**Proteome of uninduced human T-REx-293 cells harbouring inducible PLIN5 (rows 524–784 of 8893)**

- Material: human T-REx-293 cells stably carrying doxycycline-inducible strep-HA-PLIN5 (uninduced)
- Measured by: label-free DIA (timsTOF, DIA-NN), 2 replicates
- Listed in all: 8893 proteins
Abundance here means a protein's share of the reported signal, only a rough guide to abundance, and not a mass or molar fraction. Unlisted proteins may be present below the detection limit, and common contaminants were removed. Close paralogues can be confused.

| Gene | Accession | Protein name | Abundance (%) |
| --- | --- | --- | --- |
| SNRPA1 | P09661 | U2 small nuclear ribonucleoprotein A' | 0.042 |
| EIF3F | O00303 | Eukaryotic translation initiation factor 3 subunit F | 0.042 |
| IDH3A | P50213 | Isocitrate dehydrogenase [NAD] subunit alpha, mitochondrial | 0.042 |
| PSMB2 | P49721 | Proteasome subunit beta type-2 | 0.042 |
| PFDN2 | Q9UHV9 | Prefoldin subunit 2 | 0.042 |
| STUB1 | Q9UNE7 | E3 ubiquitin-protein ligase CHIP | 0.042 |
| IARS1 | P41252 | Isoleucine--tRNA ligase, cytoplasmic | 0.042 |
| PFN2 | P35080 | Profilin-2 | 0.042 |
| EBP | Q15125 | 3-beta-hydroxysteroid-Delta(8),Delta(7)-isomerase | 0.042 |
| ATP1B3 | P54709 | Sodium/potassium-transporting ATPase subunit beta-3 | 0.042 |
| DYNC1H1 | Q14204 | Cytoplasmic dynein 1 heavy chain 1 | 0.041 |
| LTA4H | P09960 | Leukotriene A-4 hydrolase | 0.041 |
| BCAP31 | P51572 | B-cell receptor-associated protein 31 | 0.041 |
| LRPPRC | P42704 | Leucine-rich PPR motif-containing protein, mitochondrial | 0.041 |
| RBM14 | Q96PK6 | RNA-binding protein 14 | 0.041 |
| RPS15 | P62841 | Small ribosomal subunit protein uS19 | 0.041 |
| GRPEL1 | Q9HAV7 | GrpE protein homolog 1, mitochondrial | 0.041 |
| BUB3 | O43684 | Mitotic checkpoint protein BUB3 | 0.041 |
| DYNLL1/DYNLL2 | P63167 | Dynein light chain 1, cytoplasmic | 0.041 |
| PSMB1 | P20618 | Proteasome subunit beta type-1 | 0.041 |
| AHSA1 | O95433 | Activator of 90 kDa heat shock protein ATPase homolog 1 | 0.041 |
| SF3A2 | Q15428 | Splicing factor 3A subunit 2 | 0.04 |
| RAP1B/RAP1A | P61224 | Ras-related protein Rap-1b | 0.04 |
| SDHB | P21912 | Succinate dehydrogenase [ubiquinone] iron-sulfur subunit, mitochondrial | 0.04 |
| RNPS1 | Q15287 | RNA-binding protein with serine-rich domain 1 | 0.04 |
| TMEM33 | P57088 | Transmembrane protein 33 | 0.04 |
| PLS3 | P13797 | Plastin-3 | 0.04 |
| RBM3 | P98179 | RNA-binding protein 3 | 0.04 |
| ACIN1 | Q9UKV3 | Apoptotic chromatin condensation inducer in the nucleus | 0.04 |
| MRPS34 | P82930 | Small ribosomal subunit protein mS34 | 0.039 |
| RDH11 | Q8TC12 | Retinol dehydrogenase 11 | 0.039 |
| PFAS | O15067 | Phosphoribosylformylglycinamidine synthase | 0.039 |
| ATAD3B/ATAD3A | Q5T9A4 | ATPase family AAA domain-containing protein 3B | 0.039 |
| SF3A3 | Q12874 | Splicing factor 3A subunit 3 | 0.039 |
| NOP56 | O00567 | Nucleolar protein 56 | 0.039 |
| NDUFA13 | Q9P0J0 | NADH dehydrogenase [ubiquinone] 1 alpha subcomplex subunit 13 | 0.039 |
| CMPK1 | P30085 | UMP-CMP kinase | 0.039 |
| DCTN2 | Q13561 | Dynactin subunit 2 | 0.039 |
| CKMT1A | P12532 | Creatine kinase U-type, mitochondrial | 0.039 |
| GSPT1/GSPT2 | P15170 | Eukaryotic peptide chain release factor GTP-binding subunit ERF3A | 0.039 |
| LSM2 | Q9Y333 | U6 snRNA-associated Sm-like protein LSm2 | 0.039 |
| ESD | P10768 | S-formylglutathione hydrolase | 0.039 |
| OXCT1 | P55809 | Succinyl-CoA:3-ketoacid coenzyme A transferase 1, mitochondrial | 0.039 |
| DHX15 | O43143 | ATP-dependent RNA helicase DHX15 | 0.039 |
| RPL30 | P62888 | Large ribosomal subunit protein eL30 | 0.039 |
| ECH1 | Q13011 | Delta(3,5)-Delta(2,4)-dienoyl-CoA isomerase, mitochondrial | 0.038 |
| LUC7L3 | O95232 | Luc7-like protein 3 | 0.038 |
| LRRC47 | Q8N1G4 | Leucine-rich repeat-containing protein 47 | 0.038 |
| BAG2 | O95816 | BAG family molecular chaperone regulator 2 | 0.038 |
| FDPS | P14324 | Farnesyl pyrophosphate synthase | 0.038 |
| HNRNPUL1 | Q9BUJ2 | Heterogeneous nuclear ribonucleoprotein U-like protein 1 | 0.038 |
| UQCRC1 | P31930 | Cytochrome b-c1 complex subunit 1, mitochondrial | 0.038 |
| PUF60 | Q9UHX1 | Poly(U)-binding-splicing factor PUF60 | 0.038 |
| TRIP11 | Q15643 | Thyroid receptor-interacting protein 11 | 0.038 |
| TOP2A | P11388 | DNA topoisomerase 2-alpha | 0.038 |
| CDC37 | Q16543 | Hsp90 co-chaperone Cdc37 | 0.038 |
| DDX1 | Q92499 | ATP-dependent RNA helicase DDX1 | 0.038 |
| FARSA | Q9Y285 | Phenylalanine--tRNA ligase alpha subunit | 0.038 |
| FEN1 | P39748 | Flap endonuclease 1 | 0.038 |
| MRTO4 | Q9UKD2 | mRNA turnover protein 4 homolog | 0.038 |
| GATD3 | P0DPI2 | Glutamine amidotransferase-like class 1 domain-containing protein 3, mitochondrial | 0.038 |
| PSMD3 | O43242 | 26S proteasome non-ATPase regulatory subunit 3 | 0.038 |
| ATP5MG | O75964 | ATP synthase F(0) complex subunit g, mitochondrial | 0.037 |
| ARL6IP1 | Q15041 | ADP-ribosylation factor-like protein 6-interacting protein 1 | 0.037 |
| EIF3D | O15371 | Eukaryotic translation initiation factor 3 subunit D | 0.037 |
| SRP9 | P49458 | Signal recognition particle 9 kDa protein | 0.037 |
| TOP1 | P11387 | DNA topoisomerase 1 | 0.037 |
| EMG1 | Q92979 | Ribosomal RNA small subunit methyltransferase NEP1 | 0.037 |
| FUBP1 | Q96AE4 | Far upstream element-binding protein 1 | 0.037 |
| PSAT1 | Q9Y617 | Phosphoserine aminotransferase | 0.037 |
| PSMB4 | P28070 | Proteasome subunit beta type-4 | 0.037 |
| DCXR | Q7Z4W1 | L-xylulose reductase | 0.037 |
| HDGFL2 | Q7Z4V5 | Hepatoma-derived growth factor-related protein 2 | 0.037 |
| RO60 | P10155 | RNA-binding protein RO60 | 0.037 |
| MYL12B/MYL12A | O14950 | Myosin regulatory light chain 12B | 0.036 |
| FHL1 | Q13642 | Four and a half LIM domains protein 1 | 0.036 |
| NDUFV2 | P19404 | NADH dehydrogenase [ubiquinone] flavoprotein 2, mitochondrial | 0.036 |
| TECR | Q9NZ01 | Very-long-chain enoyl-CoA reductase | 0.036 |
| MCM2 | P49736 | DNA replication licensing factor MCM2 | 0.036 |
| COA6 | Q5JTJ3 | Cytochrome c oxidase assembly factor 6 homolog | 0.036 |
| EMD | P50402 | Emerin | 0.036 |
| H1-10 | Q92522 | Histone H1.10 | 0.036 |
| SSR3 | Q9UNL2 | Translocon-associated protein subunit gamma | 0.036 |
| PRPF8 | Q6P2Q9 | Pre-mRNA-processing-splicing factor 8 | 0.036 |
| EIF3L | Q9Y262 | Eukaryotic translation initiation factor 3 subunit L | 0.036 |
| SEC22B | O75396 | Vesicle-trafficking protein SEC22b | 0.036 |
| THRAP3 | Q9Y2W1 | Thyroid hormone receptor-associated protein 3 | 0.036 |
| CORO1C | Q9ULV4 | Coronin-1C | 0.036 |
| ACTR1A | P61163 | Alpha-centractin | 0.036 |
| NPEPPS | P55786 | Puromycin-sensitive aminopeptidase | 0.035 |
| CTPS1 | P17812 | CTP synthase 1 | 0.035 |
| DARS2 | Q6PI48 | Aspartate--tRNA ligase, mitochondrial | 0.035 |
| PSMG1 | O95456 | Proteasome assembly chaperone 1 | 0.035 |
| DYNLRB1 | Q9NP97 | Dynein light chain roadblock-type 1 | 0.035 |
| ALDOC | P09972 | Fructose-bisphosphate aldolase C | 0.035 |
| KRT18 | P05783 | Keratin, type I cytoskeletal 18 | 0.035 |
| SARS1 | P49591 | Serine--tRNA ligase, cytoplasmic | 0.035 |
| PSMC2 | P35998 | 26S proteasome regulatory subunit 7 | 0.035 |
| PLXNA3 | P51805 | Plexin-A3 | 0.035 |
| PSMD2 | Q13200 | 26S proteasome non-ATPase regulatory subunit 2 | 0.035 |
| GSR | P00390 | Glutathione reductase, mitochondrial | 0.035 |
| API5 | Q9BZZ5 | Apoptosis inhibitor 5 | 0.035 |
| UBE2V1/UBE2V2 | Q13404 | Ubiquitin-conjugating enzyme E2 variant 1 | 0.035 |
| RRM1 | P23921 | Ribonucleoside-diphosphate reductase large subunit | 0.035 |
| WARS1 | P23381 | Tryptophan--tRNA ligase, cytoplasmic | 0.035 |
| RPL39/RPL39P5 | P62891 | Large ribosomal subunit protein eL39 | 0.034 |
| NUP93 | Q8N1F7 | Nuclear pore complex protein Nup93 | 0.034 |
| PRMT5 | O14744 | Protein arginine N-methyltransferase 5 | 0.034 |
| TOMM40 | O96008 | Mitochondrial import receptor subunit TOM40 homolog | 0.034 |
| TPT1 | P13693 | Translationally-controlled tumor protein | 0.034 |
| CAPZB | P47756 | F-actin-capping protein subunit beta | 0.034 |
| NTMT1 | Q9BV86 | N-terminal Xaa-Pro-Lys N-methyltransferase 1 | 0.034 |
| PARK7 | Q99497 | Parkinson disease protein 7 | 0.034 |
| YTHDF2 | Q9Y5A9 | YTH domain-containing family protein 2 | 0.034 |
| PPP2R2A | P63151 | Serine/threonine-protein phosphatase 2A 55 kDa regulatory subunit B alpha isoform | 0.034 |
| COPB2 | P35606 | Coatomer subunit beta' | 0.034 |
| CCDC124 | Q96CT7 | Coiled-coil domain-containing protein 124 | 0.034 |
| APEX1 | P27695 | DNA repair nuclease/redox regulator APEX1 | 0.033 |
| TIMM44 | O43615 | Mitochondrial import inner membrane translocase subunit TIM44 | 0.033 |
| SCP2 | P22307 | Sterol carrier protein 2 | 0.033 |
| EEF1E1 | O43324 | Eukaryotic translation elongation factor 1 epsilon-1 | 0.033 |
| FARSB | Q9NSD9 | Phenylalanine--tRNA ligase beta subunit | 0.033 |
| LMNB2 | Q03252 | Lamin-B2 | 0.033 |
| KIF5B | P33176 | Kinesin-1 heavy chain | 0.033 |
| ARPC4 | P59998 | Actin-related protein 2/3 complex subunit 4 | 0.033 |
| ELOC | Q15369 | Elongin-C | 0.033 |
| RNPEP | Q9H4A4 | Aminopeptidase B | 0.033 |
| TMED10 | P49755 | Transmembrane emp24 domain-containing protein 10 | 0.033 |
| UBE2L3 | P68036 | Ubiquitin-conjugating enzyme E2 L3 | 0.033 |
| FTSJ3 | Q8IY81 | pre-rRNA 2'-O-ribose RNA methyltransferase FTSJ3 | 0.033 |
| SAFB | Q15424 | Scaffold attachment factor B1 | 0.033 |
| PDCD6IP | Q8WUM4 | Programmed cell death 6-interacting protein | 0.033 |
| DYNC2H1 | Q8NCM8 | Cytoplasmic dynein 2 heavy chain 1 | 0.033 |
| TUBB4A/TUBB/TUBB4B/… | P04350 | Tubulin beta-4A chain | 0.032 |
| SRSF10 | O75494 | Serine/arginine-rich splicing factor 10 | 0.032 |
| NSFL1C | Q9UNZ2 | NSFL1 cofactor p47 | 0.032 |
| HADHA | P40939 | Trifunctional enzyme subunit alpha, mitochondrial | 0.032 |
| SUMO3/SUMO2 | P55854 | Small ubiquitin-related modifier 3 | 0.032 |
| ABRACL | Q9P1F3 | Costars family protein ABRACL | 0.032 |
| EDC4 | Q6P2E9 | Enhancer of mRNA-decapping protein 4 | 0.032 |
| BTF3 | P20290 | Transcription factor BTF3 | 0.032 |
| PDAP1 | Q13442 | 28 kDa heat- and acid-stable phosphoprotein | 0.032 |
| NDUFB9 | Q9Y6M9 | NADH dehydrogenase [ubiquinone] 1 beta subcomplex subunit 9 | 0.032 |
| YARS1 | P54577 | Tyrosine--tRNA ligase, cytoplasmic | 0.032 |
| HMGN1 | P05114 | Non-histone chromosomal protein HMG-14 | 0.032 |
| RPS27L | Q71UM5 | Ribosomal protein eS27-like | 0.031 |
| PDHA1 | P08559 | Pyruvate dehydrogenase E1 component subunit alpha, somatic form, mitochondrial | 0.031 |
| PABPC4 | Q13310 | Polyadenylate-binding protein 4 | 0.031 |
| KRT19 | P08727 | Keratin, type I cytoskeletal 19 | 0.031 |
| COPS7B | Q9H9Q2 | COP9 signalosome complex subunit 7b | 0.031 |
| GLUD1 | P00367 | Glutamate dehydrogenase 1, mitochondrial | 0.031 |
| ACP1 | P24666 | Low molecular weight phosphotyrosine protein phosphatase | 0.031 |
| ANXA6 | P08133 | Annexin A6 | 0.031 |
| PSMA3 | P25788 | Proteasome subunit alpha type-3 | 0.031 |
| HM13 | Q8TCT9 | Signal peptide peptidase | 0.031 |
| NAMPT | P43490 | Nicotinamide phosphoribosyltransferase | 0.031 |
| SLC25A6 | P12236 | ADP/ATP translocase 3 | 0.031 |
| CRKL | P46109 | Crk-like protein | 0.031 |
| TCOF1 | Q13428 | Treacle protein | 0.031 |
| SF3B2 | Q13435 | Splicing factor 3B subunit 2 | 0.031 |
| PSMD6 | Q15008 | 26S proteasome non-ATPase regulatory subunit 6 | 0.031 |
| STT3A | P46977 | Dolichyl-diphosphooligosaccharide--protein glycosyltransferase subunit STT3A | 0.031 |
| VAMP2/VAMP3 | P63027 | Vesicle-associated membrane protein 2 | 0.031 |
| CPNE3 | O75131 | Copine-3 | 0.031 |
| NSDHL | Q15738 | Sterol-4-alpha-carboxylate 3-dehydrogenase, decarboxylating | 0.031 |
| NSA2 | O95478 | Ribosome biogenesis protein NSA2 homolog | 0.031 |
| RTCB | Q9Y3I0 | RNA-splicing ligase RtcB homolog | 0.031 |
| PSPC1 | Q8WXF1 | Paraspeckle component 1 | 0.031 |
| CALU | O43852 | Calumenin | 0.031 |
| NUDT5 | Q9UKK9 | ADP-sugar pyrophosphatase | 0.03 |
| ACSS1 | Q9NUB1 | Acetyl-coenzyme A synthetase 2-like, mitochondrial | 0.03 |
| NEDD8 | Q15843 | Ubiquitin-like protein NEDD8 | 0.03 |
| IRS4 | O14654 | Insulin receptor substrate 4 | 0.03 |
| PSMC1 | P62191 | 26S proteasome regulatory subunit 4 | 0.03 |
| VBP1 | P61758 | Prefoldin subunit 3 | 0.03 |
| SAE1 | Q9UBE0 | SUMO-activating enzyme subunit 1 | 0.03 |
| HSD17B12 | Q53GQ0 | Very-long-chain 3-oxoacyl-CoA reductase | 0.03 |
| DDB1 | Q16531 | DNA damage-binding protein 1 | 0.03 |
| CNDP2 | Q96KP4 | Cytosolic non-specific dipeptidase | 0.03 |
| RAE1 | P78406 | mRNA export factor RAE1 | 0.03 |
| RPL38 | P63173 | Large ribosomal subunit protein eL38 | 0.03 |
| KDM7A | Q6ZMT4 | Lysine-specific demethylase 7A | 0.03 |
| EIF2S2 | P20042 | Eukaryotic translation initiation factor 2 subunit 2 | 0.03 |
| ATP5ME | P56385 | ATP synthase F(0) complex subunit e, mitochondrial | 0.03 |
| UBA2 | Q9UBT2 | SUMO-activating enzyme subunit 2 | 0.03 |
| PLP2 | Q04941 | Proteolipid protein 2 | 0.03 |
| PSMD1 | Q99460 | 26S proteasome non-ATPase regulatory subunit 1 | 0.03 |
| DRG1 | Q9Y295 | Developmentally-regulated GTP-binding protein 1 | 0.03 |
| CSNK2B | P67870 | Casein kinase II subunit beta | 0.029 |
| VAMP3 | Q15836 | Vesicle-associated membrane protein 3 | 0.029 |
| EIF3J | O75822 | Eukaryotic translation initiation factor 3 subunit J | 0.029 |
| ACAA2 | P42765 | 3-ketoacyl-CoA thiolase, mitochondrial | 0.029 |
| PIN4 | Q9Y237 | Peptidyl-prolyl cis-trans isomerase NIMA-interacting 4 | 0.029 |
| PNN | Q9H307 | Pinin | 0.029 |
| MYL6 | P60660 | Myosin light polypeptide 6 | 0.029 |
| PAFAH1B1 | P43034 | Platelet-activating factor acetylhydrolase IB subunit beta | 0.029 |
| ATXN10 | Q9UBB4 | Ataxin-10 | 0.029 |
| HDLBP | Q00341 | Vigilin | 0.029 |
| KARS1 | Q15046 | Lysine--tRNA ligase | 0.029 |
| SPTAN1 | Q13813 | Spectrin alpha chain, non-erythrocytic 1 | 0.029 |
| NDUFA9 | Q16795 | NADH dehydrogenase [ubiquinone] 1 alpha subcomplex subunit 9, mitochondrial | 0.029 |
| HADHB | P55084 | Trifunctional enzyme subunit beta, mitochondrial | 0.029 |
| PTPA | Q15257 | Serine/threonine-protein phosphatase 2A activator | 0.029 |
| PSMA2 | P25787 | Proteasome subunit alpha type-2 | 0.029 |
| LUC7L2 | Q9Y383 | Putative RNA-binding protein Luc7-like 2 | 0.029 |
| ADRM1 | Q16186 | Proteasomal ubiquitin receptor ADRM1 | 0.029 |
| NOC2L | Q9Y3T9 | Nucleolar complex protein 2 homolog | 0.029 |
| DLST | P36957 | Dihydrolipoyllysine-residue succinyltransferase component of 2-oxoglutarate dehydrogenase complex, mitochondrial | 0.029 |
| OLA1 | Q9NTK5 | Obg-like ATPase 1 | 0.029 |
| RBM4B/RBM4 | Q9BQ04 | RNA-binding protein 4B | 0.029 |
| DENR | O43583 | Density-regulated protein | 0.029 |
| ADAR | P55265 | Double-stranded RNA-specific adenosine deaminase | 0.029 |
| RAB33B | Q9H082 | Ras-related protein Rab-33B | 0.028 |
| ACTBL2 | Q562R1 | Beta-actin-like protein 2 | 0.028 |
| SKP1 | P63208 | S-phase kinase-associated protein 1 | 0.028 |
| SLC16A1 | P53985 | Monocarboxylate transporter 1 | 0.028 |
| ABCF1 | Q8NE71 | ATP-binding cassette sub-family F member 1 | 0.028 |
| ECI1 | P42126 | Enoyl-CoA delta isomerase 1, mitochondrial | 0.028 |
| POLR2H | P52434 | DNA-directed RNA polymerases I, II, and III subunit RPABC3 | 0.028 |
| RBM4 | Q9BWF3 | RNA-binding protein 4 | 0.028 |
| TFAM | Q00059 | Transcription factor A, mitochondrial | 0.028 |
| NAA50 | Q9GZZ1 | N-alpha-acetyltransferase 50 | 0.028 |
| SUMF2 | Q8NBJ7 | Inactive C-alpha-formylglycine-generating enzyme 2 | 0.028 |
| MPDU1 | O75352 | Mannose-P-dolichol utilization defect 1 protein | 0.028 |
| GCSH | P23434 | Glycine cleavage system H protein, mitochondrial | 0.028 |
| GET3 | O43681 | ATPase GET3 | 0.028 |
| ZNF326 | Q5BKZ1 | DBIRD complex subunit ZNF326 | 0.028 |
| PES1 | O00541 | Pescadillo homolog | 0.028 |
| ZMPSTE24 | O75844 | CAAX prenyl protease 1 homolog | 0.028 |
| PSMA5 | P28066 | Proteasome subunit alpha type-5 | 0.028 |
| NUDT19 | A8MXV4 | Acyl-coenzyme A diphosphatase NUDT19 | 0.028 |
| DDAH1 | O94760 | N(G),N(G)-dimethylarginine dimethylaminohydrolase 1 | 0.028 |
| CHMP4B | Q9H444 | Charged multivesicular body protein 4b | 0.028 |
| TFRC | P02786 | Transferrin receptor protein 1 | 0.028 |
| CPNE1 | Q99829 | Copine-1 | 0.028 |
| KPNA3 | O00505 | Importin subunit alpha-4 | 0.028 |
| NDUFB10 | O96000 | NADH dehydrogenase [ubiquinone] 1 beta subcomplex subunit 10 | 0.028 |
| NUP155 | O75694 | Nuclear pore complex protein Nup155 | 0.028 |
| GPS1 | Q13098 | COP9 signalosome complex subunit 1 | 0.027 |
| EBNA1BP2 | Q99848 | Probable rRNA-processing protein EBP2 | 0.027 |
| SDHA | P31040 | Succinate dehydrogenase [ubiquinone] flavoprotein subunit, mitochondrial | 0.027 |
| XRN2 | Q9H0D6 | 5'-3' exoribonuclease 2 | 0.027 |
| GCN1 | Q92616 | Stalled ribosome sensor GCN1 | 0.027 |
| EIF3K | Q9UBQ5 | Eukaryotic translation initiation factor 3 subunit K | 0.027 |
| CYCS | P99999 | Cytochrome c | 0.027 |
| PLD3 | Q8IV08 | 5'-3' exonuclease PLD3 | 0.027 |
| DDX18 | Q9NVP1 | ATP-dependent RNA helicase DDX18 | 0.027 |
| STX7 | O15400 | Syntaxin-7 | 0.027 |
| ADSL | P30566 | Adenylosuccinate lyase | 0.027 |
| HARS1 | P12081 | Histidine--tRNA ligase, cytoplasmic | 0.027 |
| ADSS2 | P30520 | Adenylosuccinate synthetase isozyme 2 | 0.027 |
| MOGS | Q13724 | Mannosyl-oligosaccharide glucosidase | 0.027 |
| DNAJC7 | Q99615 | DnaJ homolog subfamily C member 7 | 0.027 |
| JPT1 | Q9UK76 | Jupiter microtubule associated homolog 1 | 0.027 |
| RTRAF | Q9Y224 | RNA transcription, translation and transport factor protein | 0.027 |
| CBR1 | P16152 | Carbonyl reductase [NADPH] 1 | 0.027 |
| ME2 | P23368 | NAD-dependent malic enzyme, mitochondrial | 0.027 |
| CSDE1 | O75534 | Cold shock domain-containing protein E1 | 0.027 |
| GLRX3 | O76003 | Glutaredoxin-3 | 0.027 |
| NOP16 | Q9Y3C1 | Nucleolar protein 16 | 0.027 |
| MYG1 | Q9HB07 | MYG1 exonuclease | 0.027 |